# EDE1 (EH domain-containing and endocytosis protein 1), Saccharomyces cerevisiae

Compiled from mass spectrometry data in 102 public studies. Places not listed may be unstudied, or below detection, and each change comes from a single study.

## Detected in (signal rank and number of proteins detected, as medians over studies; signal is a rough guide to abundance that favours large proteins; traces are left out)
  colonies | rank 200 of 2500 (1 study)
  meiotic cells | rank 410 of 2600 (1 study)
  cultured cells | rank 480 of 3000 (87 studies, middle half 370 to 660)

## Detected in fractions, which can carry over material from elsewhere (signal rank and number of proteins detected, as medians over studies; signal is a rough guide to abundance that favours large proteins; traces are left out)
  cultured cells, ER membranes, Rtn1 immunoisolation | rank 92 of 1600 (1 study)
  cultured cells, crude membranes | rank 180 of 3500 (1 study)
  cultured cells, vacuoles | rank 200 of 1200 (2 studies, 200 to 210)
  cultured cells, soluble fraction | rank 360 of 2700 (3 studies, 240 to 430)
  cultured cells, ER membranes, Elo3 immunoisolation | rank 430 of 2100 (1 study)
  cultured cells, carbonate-washed membranes | rank 640 of 2900 (1 study)
  cultured cells, insoluble fraction | rank 680 of 3300 (1 study)
  cultured cells, cytosol | rank 720 of 2600 (1 study)
  cultured cells, mitochondria | rank 780 of 3000 (1 study)
  cultured cells, 12,000 g pellet | rank 900 of 3600 (1 study)
  cultured cells, nucleus | rank 960 of 3400 (2 studies, 940 to 980)
  cultured cells, 1,000 g pellet | rank 1100 of 3900 (1 study)
  cultured cells, 6,000 g pellet | rank 1100 of 4000 (1 study)

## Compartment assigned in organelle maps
  actin-associated | yeast cells
  actin cytoskeleton | yeast cells

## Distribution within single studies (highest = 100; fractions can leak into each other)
  fractions of cultured cells: ER membranes, Rtn1 immunoisolation 100, whole 30, crude membranes 27, carbonate-washed membranes 11
  fractions of cultured cells: cytosol 100, 1,000 g pellet 90, 12,000 g pellet 88, 6,000 g pellet 83, down to 78,000 g pellet 32

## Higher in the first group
  46 °C for 10 min vs 25 °C — soluble fraction of Saccharomyces cerevisiae cultures — 2-fold (n=3)
  Zeocin vs untreated, in wild-type cells — chromatin fraction of alpha-factor G1-arrested Saccharomyces cerevisiae cells — 1.4-fold (n=3)
  prior heat shock vs no heat shock, 1 h glucose starvation — haploid Saccharomyces cerevisiae cells grown in SCD medium — 1.9-fold (n=4)

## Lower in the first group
  spe1 deletion vs wild type, both under 6 h nitrogen starvation — Saccharomyces cerevisiae BY4741 yeast cells — 1.7-fold (n=4)

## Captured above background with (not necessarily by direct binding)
  eGFP-Atg8 pull-down (wild-type Ede1) vs untagged control — anti-GFP pull-downs from rapamycin-treated Saccharomyces cerevisiae cells — 2300-fold (n=4)
  eGFP-Atg8 pull-down vs untagged control — anti-GFP pull-downs from rapamycin-treated Saccharomyces cerevisiae cells — 14-fold (n=4)
  EWS::FLI1-expressing cells vs empty plasmid cells, anti-EWSR1 pull-down — anti-EWSR1 immunoprecipitates from Saccharomyces cerevisiae cells — 3.9-fold (n=3)

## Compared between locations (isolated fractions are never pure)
  pellet vs supernatant fraction, unstressed — high-speed sedimentation fractions of cross-linked lysate of Saccharomyces cerevisiae cells expressing Myc-tagged Tpk3 — 7.5-fold lower (n=3)
  Elo3-isolated ER membranes vs whole cell lysate — Saccharomyces cerevisiae cells expressing Elo3 bait grown in SCD complete medium — 1.5-fold lower (n=3)
  Rtn1-isolated ER membranes vs whole cell lysate — Saccharomyces cerevisiae cells expressing Rtn1 bait grown in SCD complete medium — 1.7-fold lower (n=3)

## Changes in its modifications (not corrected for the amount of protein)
  S1008 phosphorylation (P34216): 8 days of starvation vs exponential growth, both untreated — Saccharomyces cerevisiae cells grown in SD medium — 4.1-fold lower (n=3)
  S1008 phosphorylation (P34216): starvation vs exponential growth — Saccharomyces cerevisiae BY4741 cells — 3.1-fold lower (n=2)
  S1011 phosphorylation (P34216): PKA inhibitor vs untreated, in exponential growth — Saccharomyces cerevisiae cells grown in SD medium — 4-fold higher (n=3)
  S1011 phosphorylation (P34216): heat shock vs exponential growth, both untreated — Saccharomyces cerevisiae cells grown in SD medium — 2.8-fold higher (n=3)
  S1011 phosphorylation (P34216): starvation vs exponential growth — Saccharomyces cerevisiae BY4741 cells — 2.7-fold lower (n=2)
  S1012 phosphorylation (P34216): PKA inhibitor vs untreated, in exponential growth — Saccharomyces cerevisiae cells grown in SD medium — 3.8-fold higher (n=3)
  S1069 phosphorylation (P34216): starvation vs exponential growth — Saccharomyces cerevisiae BY4741 cells — 1.8-fold lower (n=2)
  S1087 phosphorylation (P34216): PKA inhibitor vs untreated, in exponential growth — Saccharomyces cerevisiae cells grown in SD medium — 4.2-fold higher (n=3)
  S1087 phosphorylation (P34216): nitrogen starvation vs exponential growth, wild type — Saccharomyces cerevisiae wild-type cells grown in synthetic dextrose complete medium — 1.5-fold higher (n=6)
  S1087 phosphorylation (P34216): starvation vs exponential growth — Saccharomyces cerevisiae BY4741 cells — 1.6-fold higher (n=2)
  S1093 phosphorylation (P34216): starvation vs exponential growth — Saccharomyces cerevisiae BY4741 cells — 2.4-fold higher (n=2)
  S1096 phosphorylation (P34216): starvation vs exponential growth — Saccharomyces cerevisiae BY4741 cells — 1.8-fold higher (n=2)
  S1100 phosphorylation (P34216): 8 days of starvation vs exponential growth, both untreated — Saccharomyces cerevisiae cells grown in SD medium — 2.4-fold lower (n=3)
  S1100 phosphorylation (P34216): nitrogen starvation vs exponential growth, wild type — Saccharomyces cerevisiae wild-type cells grown in synthetic dextrose complete medium — 1.6-fold lower (n=6)
  S1100 phosphorylation (P34216): starvation vs exponential growth — Saccharomyces cerevisiae BY4741 cells — 1.9-fold lower (n=2)
  S1161 phosphorylation (P34216): 8 days of starvation vs exponential growth, both untreated — Saccharomyces cerevisiae cells grown in SD medium — quantified only in day 8 untreated (n=3)
  S1161 phosphorylation (P34216): heat shock vs exponential growth, both untreated — Saccharomyces cerevisiae cells grown in SD medium — quantified only in heat shock untreated (n=3)
  S1161 phosphorylation (P34216): nitrogen starvation vs exponential growth, wild type — Saccharomyces cerevisiae wild-type cells grown in synthetic dextrose complete medium — 1.6-fold higher (n=6)
  S1187 phosphorylation (P34216): starvation vs exponential growth — Saccharomyces cerevisiae BY4741 cells — 21-fold higher (n=2)
  S1326 phosphorylation (P34216): rapamycin for 1 h vs untreated, in npr1 deletion cells — Saccharomyces cerevisiae cells grown in synthetic dextrose complete medium — 1.6-fold higher (n=3)
  S241 phosphorylation (P34216): heat shock vs exponential growth, both untreated — Saccharomyces cerevisiae cells grown in SD medium — 2.3-fold lower (n=3)
  S244 phosphorylation (P34216): 8 days of starvation vs exponential growth, both untreated — Saccharomyces cerevisiae cells grown in SD medium — 40-fold lower (n=3)
  S244 phosphorylation (P34216): heat shock vs exponential growth, both untreated — Saccharomyces cerevisiae cells grown in SD medium — 3.2-fold lower (n=3)
  S244 phosphorylation (P34216): starvation vs exponential growth — Saccharomyces cerevisiae BY4741 cells — 2.8-fold lower (n=2)
  S248 phosphorylation (P34216): 8 days of starvation vs exponential growth, both untreated — Saccharomyces cerevisiae cells grown in SD medium — 5.9-fold lower (n=3)
  S248 phosphorylation (P34216): nitrogen starvation vs exponential growth, wild type — Saccharomyces cerevisiae wild-type cells grown in synthetic dextrose complete medium — 1.6-fold lower (n=6)
  S249 phosphorylation (P34216): 8 days of starvation vs exponential growth, both untreated — Saccharomyces cerevisiae cells grown in SD medium — quantified only in exponential untreated (n=3)
  S249 phosphorylation (P34216): heat shock vs exponential growth, both untreated — Saccharomyces cerevisiae cells grown in SD medium — 6.8-fold lower (n=3)
  S265 phosphorylation (P34216): nitrogen starvation vs exponential growth, wild type — Saccharomyces cerevisiae wild-type cells grown in synthetic dextrose complete medium — 1.7-fold higher (n=6)
  S510 phosphorylation (P34216): nitrogen starvation vs exponential growth, wild type — Saccharomyces cerevisiae wild-type cells grown in synthetic dextrose complete medium — 1.8-fold higher (n=6)
  S510 phosphorylation (P34216): starvation vs exponential growth — Saccharomyces cerevisiae BY4741 cells — 35-fold higher (n=2)
  S621 phosphorylation (P34216): nitrogen starvation vs exponential growth, wild type — Saccharomyces cerevisiae wild-type cells grown in synthetic dextrose complete medium — 1.6-fold lower (n=6)
  S853 phosphorylation (P34216): 8 days of starvation vs exponential growth, both untreated — Saccharomyces cerevisiae cells grown in SD medium — quantified only in day 8 untreated (n=3)
  S931 phosphorylation (P34216): PKA inhibitor vs untreated, in exponential growth — Saccharomyces cerevisiae cells grown in SD medium — 2-fold higher (n=3)
  S931 phosphorylation (P34216): 8 days of starvation vs exponential growth, both untreated — Saccharomyces cerevisiae cells grown in SD medium — 48-fold higher (n=3)
  S931 phosphorylation (P34216): heat shock vs exponential growth, both untreated — Saccharomyces cerevisiae cells grown in SD medium — 2.4-fold higher (n=3)
  S931 phosphorylation (P34216): starvation vs exponential growth — Saccharomyces cerevisiae BY4741 cells — 58-fold higher (n=2)
  T1307 phosphorylation (P34216): nocodazole mitotic arrest (90 min) vs early S-phase (30 min) after release from G1 — W303 Saccharomyces cerevisiae cells synchronized in G1 with alpha factor and released — 2.2-fold lower (n=3)
  T1307 phosphorylation (P34216): 8 days of starvation vs exponential growth, both untreated — Saccharomyces cerevisiae cells grown in SD medium — 4.9-fold higher (n=3)
  T1307 phosphorylation (P34216): heat shock vs exponential growth, both untreated — Saccharomyces cerevisiae cells grown in SD medium — quantified only in exponential untreated (n=3)
  T1340 phosphorylation (P34216): nitrogen starvation vs exponential growth, wild type — Saccharomyces cerevisiae wild-type cells grown in synthetic dextrose complete medium — 1.5-fold higher (n=6)
  T237 phosphorylation (P34216): rapamycin for 1 h vs untreated, in npr1 deletion cells — Saccharomyces cerevisiae cells grown in synthetic dextrose complete medium — 1.8-fold higher (n=3)
  T238 phosphorylation (P34216): rapamycin for 1 h vs untreated, in npr1 deletion cells — Saccharomyces cerevisiae cells grown in synthetic dextrose complete medium — 1.7-fold higher (n=3)
  T238 phosphorylation (P34216): nitrogen starvation vs exponential growth, wild type — Saccharomyces cerevisiae wild-type cells grown in synthetic dextrose complete medium — 2.6-fold higher (n=6)
  T245 phosphorylation (P34216): 8 days of starvation vs exponential growth, both untreated — Saccharomyces cerevisiae cells grown in SD medium — 1.9-fold higher (n=3)
  T245 phosphorylation (P34216): starvation vs exponential growth — Saccharomyces cerevisiae BY4741 cells — 3.1-fold higher (n=2)
  T251 phosphorylation (P34216): 8 days of starvation vs exponential growth, both untreated — Saccharomyces cerevisiae cells grown in SD medium — 3-fold lower (n=3)
  T261 phosphorylation (P34216): starvation vs exponential growth — Saccharomyces cerevisiae BY4741 cells — 6.5-fold higher (n=2)
  T631 phosphorylation (P34216): rapamycin for 1 h vs untreated, in npr1 deletion cells — Saccharomyces cerevisiae cells grown in synthetic dextrose complete medium — 1.8-fold higher (n=3)
  T631 phosphorylation (P34216): nitrogen starvation vs exponential growth, wild type — Saccharomyces cerevisiae wild-type cells grown in synthetic dextrose complete medium — 2.1-fold higher (n=6)